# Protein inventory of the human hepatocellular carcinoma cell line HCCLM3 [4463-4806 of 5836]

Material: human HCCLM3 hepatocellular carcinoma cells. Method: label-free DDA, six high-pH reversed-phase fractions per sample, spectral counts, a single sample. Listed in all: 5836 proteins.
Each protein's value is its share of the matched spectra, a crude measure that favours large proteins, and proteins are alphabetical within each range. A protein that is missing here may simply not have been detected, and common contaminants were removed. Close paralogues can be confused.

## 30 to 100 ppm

| Gene | Protein |
| --- | --- |
| ABHD5 | 1-acylglycerol-3-phosphate O-acyltransferase ABHD5 |
| ABHD6 | Monoacylglycerol lipase ABHD6 |
| ACBD6 | Acyl-CoA-binding domain-containing protein 6 |
| ACP2 | Lysosomal acid phosphatase |
| ACTR5 | Actin-related protein 5 |
| AGAP3 | Arf-GAP with GTPase, ANK repeat and PH domain-containing protein 3 |
| AGTPBP1 | Cytosolic carboxypeptidase 1 |
| ALAD | Delta-aminolevulinic acid dehydratase |
| ALG10 | Dol-P-Glc:Glc(2)Man(9)GlcNAc(2)-PP-Dol alpha-1,2-glucosyltransferase |
| ALG9 | Alpha-1,2-mannosyltransferase ALG9 |
| ANAPC4 | Anaphase-promoting complex subunit 4 |
| APTX | Aprataxin |
| ARL6 | ADP-ribosylation factor-like protein 6 |
| ARMH3 | Armadillo-like helical domain-containing protein 3 |
| ARPP19 | cAMP-regulated phosphoprotein 19 |
| ARSL | Arylsulfatase L |
| ASB6 | Ankyrin repeat and SOCS box protein 6 |
| ASCC1 | Activating signal cointegrator 1 complex subunit 1 |
| ATG4B | Cysteine protease ATG4B |
| ATP11A | Phospholipid-transporting ATPase IH |
| ATP5MF | ATP synthase F(0) complex subunit f, mitochondrial |
| B4GALT5 | Beta-1,4-galactosyltransferase 5 |
| BCAS3 | BCAS3 microtubule associated cell migration factor |
| BECN1 | Beclin-1 |
| BLOC1S3 | Biogenesis of lysosome-related organelles complex 1 subunit 3 |
| BRD8 | Bromodomain-containing protein 8 |
| BSCL2 | Seipin |
| C5orf24 | UPF0461 protein C5orf24 |
| CARD6 | Caspase recruitment domain-containing protein 6 |
| CASC3 | Protein CASC3 |
| CASP7 | Caspase-7 |
| CCDC12 | Coiled-coil domain-containing protein 12 |
| CCDC90B | Coiled-coil domain-containing protein 90B, mitochondrial |
| CCNT2 | Cyclin-T2 |
| CCS | Copper chaperone for superoxide dismutase |
| CD276 | CD276 antigen |
| CDAN1 | Codanin-1 |
| CDK5RAP2 | CDK5 regulatory subunit-associated protein 2 |
| CDYL | Chromodomain Y-like protein |
| CFAP20 | Cilia- and flagella-associated protein 20 |
| CHAC2 | Glutathione-specific gamma-glutamylcyclotransferase 2 |
| CHMP1A | Charged multivesicular body protein 1a |
| CHMP1B | Charged multivesicular body protein 1b |
| CHMP6 | Charged multivesicular body protein 6 |
| CHPF2 | Chondroitin sulfate glucuronyltransferase |
| CHRAC1 | Chromatin accessibility complex protein 1 |
| CIB1 | Calcium and integrin-binding protein 1 |
| CIRBP | Cold-inducible RNA-binding protein |
| CKAP2L | Cytoskeleton-associated protein 2-like |
| CLPTM1L | Lipid scramblase CLPTM1L |
| CNOT11 | CCR4-NOT transcription complex subunit 11 |
| COG6 | Conserved oligomeric Golgi complex subunit 6 |
| COMMD3 | COMM domain-containing protein 3 |
| COMMD4 | COMM domain-containing protein 4 |
| COX11 | Cytochrome c oxidase assembly protein COX11, mitochondrial |
| COX20 | Cytochrome c oxidase assembly protein COX20, mitochondrial |
| COX5B | Cytochrome c oxidase subunit 5B, mitochondrial |
| CPZ | Carboxypeptidase Z |
| CRBN | Protein cereblon |
| CRYBG3 | Very large A-kinase anchor protein |
| CSTF2T | Cleavage stimulation factor subunit 2 tau variant |
| CTNNAL1 | Alpha-catulin |
| CWC15 | Spliceosome-associated protein CWC15 homolog |
| CXXC1 | CXXC-type zinc finger protein 1 |
| CYB5R4 | Cytochrome b5 reductase 4 |
| CYP1B1 | Cytochrome P450 1B1 |
| CYP3A5 | Cytochrome P450 3A5 |
| DCAF10 | DDB1- and CUL4-associated factor 10 |
| DENND4B | DENN domain-containing protein 4B |
| DGKZ | Diacylglycerol kinase zeta |
| DHFR | Dihydrofolate reductase |
| DHODH | Dihydroorotate dehydrogenase (quinone), mitochondrial |
| DHPS | Deoxyhypusine synthase |
| DIPK1A | Divergent protein kinase domain 1A |
| DIPK2A | Divergent protein kinase domain 2A |
| DNAJC16 | DnaJ homolog subfamily C member 16 |
| DYNLT3 | Dynein light chain Tctex-type 3 |
| EIF4EBP1 | Eukaryotic translation initiation factor 4E-binding protein 1 |
| ELP4 | Elongator complex protein 4 |
| EMC6 | ER membrane protein complex subunit 6 |
| ETV3 | ETS translocation variant 3 |
| EXOSC9 | Exosome complex component RRP45 |
| FADD | FAS-associated death domain protein |
| FAM234A | Protein FAM234A |
| FAM83D | Protein FAM83D |
| FAR2 | Fatty acyl-CoA reductase 2 |
| FBLN1 | Fibulin-1 |
| FBXO22 | F-box only protein 22 |
| FHOD1 | FH1/FH2 domain-containing protein 1 |
| FKBP11 | Peptidyl-prolyl cis-trans isomerase FKBP11 |
| FKRP | Ribitol 5-phosphate transferase FKRP |
| FLRT3 | Leucine-rich repeat transmembrane protein FLRT3 |
| FN3K | Fructosamine-3-kinase |
| FPGT | Fucose-1-phosphate guanylyltransferase |
| FTSJ1 | tRNA (cytidine(32)/guanosine(34)-2'-O)-methyltransferase |
| GDE1 | Glycerophosphodiester phosphodiesterase 1 |
| GFER | FAD-linked sulfhydryl oxidase ALR |
| GID8 | Glucose-induced degradation protein 8 homolog |
| GNAI1 | Guanine nucleotide-binding protein G(i) subunit alpha-1 |
| GON7 | EKC/KEOPS complex subunit GON7 |
| GPCPD1 | Glycerophosphocholine phosphodiesterase GPCPD1 |
| GPX1 | Glutathione peroxidase 1 |
| HAUS4 | HAUS augmin-like complex subunit 4 |
| HCFC2 | Host cell factor 2 |
| HDAC4 | Histone deacetylase 4 |
| HDAC6 | Protein deacetylase HDAC6 |
| HIRIP3 | HIRA-interacting protein 3 |
| HMCES | Abasic site processing protein HMCES |
| HSPA13 | Heat shock 70 kDa protein 13 |
| IDS | Iduronate 2-sulfatase |
| IFI30 | Gamma-interferon-inducible lysosomal thiol reductase |
| IFT25 | Intraflagellar transport protein 25 homolog |
| IL6ST | Interleukin-6 receptor subunit beta |
| IMPACT | Protein IMPACT |
| INTS14 | Integrator complex subunit 14 |
| INTS2 | Integrator complex subunit 2 |
| INTS8 | Integrator complex subunit 8 |
| IQSEC1 | IQ motif and SEC7 domain-containing protein 1 |
| IVD | Isovaleryl-CoA dehydrogenase, mitochondrial |
| JAGN1 | Protein jagunal homolog 1 |
| KANK2 | KN motif and ankyrin repeat domain-containing protein 2 |
| KDM6A | Lysine-specific demethylase 6A |
| KHDC4 | KH homology domain-containing protein 4 |
| KIAA0319L | Dyslexia-associated protein KIAA0319-like protein |
| KIF13A | Kinesin-like protein KIF13A |
| KIF18A | Kinesin-like protein KIF18A |
| KSR1 | Kinase suppressor of Ras 1 |
| KTI12 | Protein KTI12 homolog |
| LENG8 | Leukocyte receptor cluster member 8 |
| LPCAT4 | Lysophospholipid acyltransferase LPCAT4 |
| LRRC8E | Volume-regulated anion channel subunit LRRC8E |
| LSM14B | Protein LSM14 homolog B |
| LSM2 | U6 snRNA-associated Sm-like protein LSm2 |
| LYPLA1 | Acyl-protein thioesterase 1 |
| LYRM7 | Complex III assembly factor LYRM7 |
| MACROD1 | ADP-ribose glycohydrolase MACROD1 |
| MAGED1 | Melanoma-associated antigen D1 |
| MAGI3 | Membrane-associated guanylate kinase, WW and PDZ domain-containing protein 3 |
| MAK16 | Protein MAK16 homolog |
| MAP4K5 | Mitogen-activated protein kinase kinase kinase kinase 5 |
| MBD1 | Methyl-CpG-binding domain protein 1 |
| MECR | Enoyl-[acyl-carrier-protein] reductase, mitochondrial |
| MED13 | Mediator of RNA polymerase II transcription subunit 13 |
| MED20 | Mediator of RNA polymerase II transcription subunit 20 |
| MED27 | Mediator of RNA polymerase II transcription subunit 27 |
| MEF2D | Myocyte-specific enhancer factor 2D |
| MERTK | Tyrosine-protein kinase Mer |
| METTL14 | N(6)-adenosine-methyltransferase non-catalytic subunit METTL14 |
| METTL5 | rRNA N(6)-adenosine-methyltransferase METTL5 |
| METTL9 | Protein-L-histidine N-pros-methyltransferase |
| MFSD8 | Major facilitator superfamily domain-containing protein 8 |
| MGA | MAX gene-associated protein |
| MGAT4B | Alpha-1,3-mannosyl-glycoprotein 4-beta-N-acetylglucosaminyltransferase B |
| MIDEAS | Mitotic deacetylase-associated SANT domain protein |
| MIGA1 | Mitoguardin 1 |
| MITD1 | MIT domain-containing protein 1 |
| MLLT1 | Protein ENL |
| MMS22L | Protein MMS22-like |
| MOCS3 | Adenylyltransferase and sulfurtransferase MOCS3 |
| MON1A | Vacuolar fusion protein MON1 homolog A |
| MON1B | Vacuolar fusion protein MON1 homolog B |
| MRPL16 | Large ribosomal subunit protein uL16m |
| MRPL40 | Large ribosomal subunit protein mL40 |
| MRPL49 | Large ribosomal subunit protein mL49 |
| MRPL55 | Large ribosomal subunit protein mL55 |
| MRPS33 | Small ribosomal subunit protein mS33 |
| MT-CO3 | Cytochrome c oxidase subunit 3 |
| MT-CYB | Cytochrome b |
| MTFR1 | Mitochondrial fission regulator 1 |
| MTG2 | Mitochondrial ribosome-associated GTPase 2 |
| MTHFS | 5-formyltetrahydrofolate cyclo-ligase |
| MTIF2 | Translation initiation factor IF-2, mitochondrial |
| MVB12A | Multivesicular body subunit 12A |
| MYO5C | Unconventional myosin-Vc |
| NAA30 | N-alpha-acetyltransferase 30 |
| NAA40 | N-alpha-acetyltransferase 40 |
| NAB2 | NGFI-A-binding protein 2 |
| NAV1 | Neuron navigator 1 |
| NDRG4 | Protein NDRG4 |
| NDUFA11 | NADH dehydrogenase [ubiquinone] 1 alpha subcomplex subunit 11 |
| NEDD1 | Protein NEDD1 |
| NFKBIE | NF-kappa-B inhibitor epsilon |
| NFRKB | Nuclear factor related to kappa-B-binding protein |
| NME3 | Nucleoside diphosphate kinase 3 |
| NOL10 | Nucleolar protein 10 |
| NOL9 | Polynucleotide 5'-hydroxyl-kinase NOL9 |
| NRAS | GTPase NRas |
| NUDCD2 | NudC domain-containing protein 2 |
| NUDCD3 | NudC domain-containing protein 3 |
| NUDT1 | Oxidized purine nucleoside triphosphate hydrolase |
| NUDT14 | Uridine diphosphate glucose pyrophosphatase NUDT14 |
| NUDT16 | U8 snoRNA-decapping enzyme |
| NUF2 | Kinetochore protein Nuf2 |
| P2RX4 | P2X purinoceptor 4 |
| PANX1 | Pannexin-1 |
| PARL | Presenilin-associated rhomboid-like protein, mitochondrial |
| PARP10 | Protein mono-ADP-ribosyltransferase PARP10 |
| PFDN1 | Prefoldin subunit 1 |
| PHF23 | PHD finger protein 23 |
| PINX1 | PIN2/TERF1-interacting telomerase inhibitor 1 |
| PLA2G4C | Cytosolic phospholipase A2 gamma |
| PLEKHA1 | Pleckstrin homology domain-containing family A member 1 |
| PLP2 | Proteolipid protein 2 |
| PM20D2 | Xaa-Arg dipeptidase |
| POLB | DNA polymerase beta |
| POLR2G | DNA-directed RNA polymerase II subunit RPB7 |
| POLR2I | DNA-directed RNA polymerase II subunit RPB9 |
| POP7 | Ribonuclease P protein subunit p20 |
| PPP1R16A | Protein phosphatase 1 regulatory subunit 16A |
| PRPF38A | Pre-mRNA-splicing factor 38A |
| PRPF38B | Pre-mRNA-splicing factor 38B |
| PRPF39 | Pre-mRNA-processing factor 39 |
| PRR11 | Proline-rich protein 11 |
| PSMB9 | Proteasome subunit beta type-9 |
| Q6ZSR9 | Uncharacterized protein FLJ45252 |
| RAB24 | Ras-related protein Rab-24 |
| RARS2 | Probable arginine--tRNA ligase, mitochondrial |
| RBFOX1 | RNA binding protein fox-1 homolog 1 |
| RBL1 | Retinoblastoma-like protein 1 |
| RBM45 | RNA-binding protein 45 |
| RDH14 | Retinol dehydrogenase 14 |
| RGN | Regucalcin |
| RHBDD2 | Rhomboid domain-containing protein 2 |
| RIT1 | GTP-binding protein Rit1 |
| RMND1 | Required for meiotic nuclear division protein 1 homolog |
| RMND5A | E3 ubiquitin-protein transferase RMND5A |
| RND3 | Rho-related GTP-binding protein RhoE |
| RNF128 | E3 ubiquitin-protein ligase RNF128 |
| RNF14 | E3 ubiquitin-protein ligase RNF14 |
| RNF2 | E3 ubiquitin-protein ligase RING2 |
| RNF25 | E3 ubiquitin-protein ligase RNF25 |
| ROMO1 | Reactive oxygen species modulator 1 |
| RPP25 | Ribonuclease P protein subunit p25 |
| RPRD1A | Regulation of nuclear pre-mRNA domain-containing protein 1A |
| RPS19BP1 | Active regulator of SIRT1 |
| RPS28 | Small ribosomal subunit protein eS28 |
| RPS6KB1 | Ribosomal protein S6 kinase beta-1 |
| RPUSD3 | Mitochondrial mRNA pseudouridine synthase RPUSD3 |
| RUFY3 | Protein RUFY3 |
| SDF2 | Stromal cell-derived factor 2 |
| SDF2L1 | Stromal cell-derived factor 2-like protein 1 |
| SENP1 | Sentrin-specific protease 1 |
| SESTD1 | SEC14 domain and spectrin repeat-containing protein 1 |
| SEZ6L2 | Seizure 6-like protein 2 |
| SH3RF1 | E3 ubiquitin-protein ligase SH3RF1 |
| SHB | SH2 domain-containing adapter protein B |
| SIRT1 | NAD-dependent protein deacetylase sirtuin-1 |
| SLAIN2 | SLAIN motif-containing protein 2 |
| SLC20A1 | Sodium-dependent phosphate transporter 1 |
| SLC23A2 | Solute carrier family 23 member 2 |
| SLC25A19 | Mitochondrial thiamine pyrophosphate carrier |
| SLC25A32 | Solute carrier family 25 member 32 |
| SLC26A11 | Sodium-independent sulfate anion transporter |
| SLC27A1 | Long-chain fatty acid transport protein 1 |
| SLC27A3 | Long-chain fatty acid transport protein 3 |
| SLC30A5 | Proton-coupled zinc antiporter SLC30A5 |
| SLC38A5 | Sodium-coupled neutral amino acid transporter 5 |
| SLC39A10 | Zinc transporter ZIP10 |
| SMAD4 | Mothers against decapentaplegic homolog 4 |
| SMC5 | Structural maintenance of chromosomes protein 5 |
| SNRNP27 | U4/U6.U5 small nuclear ribonucleoprotein 27 kDa protein |
| SNRPGP15 | Putative small nuclear ribonucleoprotein G-like protein 15 |
| SNX14 | Sorting nexin-14 |
| SNX16 | Sorting nexin-16 |
| SNX7 | Sorting nexin-7 |
| SPIN1 | Spindlin-1 |
| SPRYD7 | SPRY domain-containing protein 7 |
| SREK1 | Splicing regulatory glutamine/lysine-rich protein 1 |
| SRXN1 | Sulfiredoxin-1 |
| ST3GAL5 | Lactosylceramide alpha-2,3-sialyltransferase |
| SUPT7L | STAGA complex 65 subunit gamma |
| SURF1 | Surfeit locus protein 1 |
| SYNJ1 | Synaptojanin-1 |
| TAF2 | Transcription initiation factor TFIID subunit 2 |
| TAF7 | Transcription initiation factor TFIID subunit 7 |
| TAPBP | Tapasin |
| TASOR2 | Protein TASOR 2 |
| TBC1D17 | TBC1 domain family member 17 |
| TBC1D2 | TBC1 domain family member 2A |
| TBCK | TBC domain-containing protein kinase-like protein |
| TCF20 | Transcription factor 20 |
| TCP11L1 | T-complex protein 11-like protein 1 |
| TCP11L2 | T-complex protein 11-like protein 2 |
| TDP1 | Tyrosyl-DNA phosphodiesterase 1 |
| TERF2IP | Telomeric repeat-binding factor 2-interacting protein 1 |
| TIMM21 | Mitochondrial import inner membrane translocase subunit Tim21 |
| TIMM29 | Mitochondrial import inner membrane translocase subunit Tim29 |
| TIMP3 | Metalloproteinase inhibitor 3 |
| TMED5 | Transmembrane emp24 domain-containing protein 5 |
| TMEM135 | Transmembrane protein 135 |
| TMEM245 | Transmembrane protein 245 |
| TMEM30A | Cell cycle control protein 50A |
| TMEM41A | Transmembrane protein 41A |
| TMEM41B | Transmembrane protein 41B |
| TMEM68 | DGAT1/2-independent enzyme synthesizing storage lipids |
| TMUB1 | Transmembrane and ubiquitin-like domain-containing protein 1 |
| TNFRSF10A | Tumor necrosis factor receptor superfamily member 10A |
| TNFRSF12A | Tumor necrosis factor receptor superfamily member 12A |
| TNFRSF21 | Tumor necrosis factor receptor superfamily member 21 |
| TNIK | TRAF2 and NCK-interacting protein kinase |
| TP53 | Cellular tumor antigen p53 |
| TRIM11 | E3 ubiquitin-protein ligase TRIM11 |
| TSC1 | Hamartin |
| TSEN15 | tRNA-splicing endonuclease subunit Sen15 |
| TSPAN14 | Tetraspanin-14 |
| TSPAN15 | Tetraspanin-15 |
| TSPAN3 | Tetraspanin-3 |
| TSPO | Translocator protein |
| TTC17 | Tetratricopeptide repeat protein 17 |
| TTC5 | Tetratricopeptide repeat protein 5 |
| TTC9 | Tetratricopeptide repeat protein 9A |
| TTI2 | TELO2-interacting protein 2 |
| TTN | Titin |
| TVP23B | Golgi apparatus membrane protein TVP23 homolog B |
| TXLNG | Gamma-taxilin |
| TXN2 | Thioredoxin, mitochondrial |
| TXNDC11 | Thioredoxin domain-containing protein 11 |
| TXNL4A | Thioredoxin-like protein 4A |
| UBAC2 | Ubiquitin-associated domain-containing protein 2 |
| UBE2C | Ubiquitin-conjugating enzyme E2 C |
| UBE2D3 | Ubiquitin-conjugating enzyme E2 D3 |
| UBE2T | Ubiquitin-conjugating enzyme E2 T |
| UNC119B | Protein unc-119 homolog B |
| UNK | RING finger protein unkempt homolog |
| UQCC3 | Ubiquinol-cytochrome-c reductase complex assembly factor 3 |
| UQCC6 | Ubiquinol-cytochrome c reductase complex assembly factor 6 |
| USP30 | Ubiquitin carboxyl-terminal hydrolase 30 |
| UTP11 | Probable U3 small nucleolar RNA-associated protein 11 |
| UTP23 | rRNA-processing protein UTP23 homolog |
| UXT | Protein UXT |
| VAMP3 | Vesicle-associated membrane protein 3 |
| VANGL1 | Vang-like protein 1 |
| VPS25 | Vacuolar protein-sorting-associated protein 25 |
| VRK2 | Serine/threonine-protein kinase VRK2 |
| WASHC3 | WASH complex subunit 3 |
| WDR70 | WD repeat-containing protein 70 |
| YIPF3 | Protein YIPF3 |
| ZEB1 | Zinc finger E-box-binding homeobox 1 |
| ZFYVE1 | Zinc finger FYVE domain-containing protein 1 |
| ZMIZ1 | Zinc finger MIZ domain-containing protein 1 |
| ZNF579 | Zinc finger protein 579 |
| ZNF827 | Zinc finger protein 827 |
| ZNHIT2 | Zinc finger HIT domain-containing protein 2 |
| ZSCAN21 | Zinc finger and SCAN domain-containing protein 21 |